Uncharacterized protein (5567153) in Aedes aegypti

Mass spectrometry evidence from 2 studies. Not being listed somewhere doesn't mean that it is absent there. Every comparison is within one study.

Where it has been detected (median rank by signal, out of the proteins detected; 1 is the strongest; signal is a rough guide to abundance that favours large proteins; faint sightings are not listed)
embryo (Aedes aegypti with Wolbachia pipientis) — no. 500 of 1000 (1 study)
Aag-2 cells — no. 950 of 1400 (1 study)

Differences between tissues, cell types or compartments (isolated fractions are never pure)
Aedes aegypti | early embryo vs testis | 4.4× higher (n=3)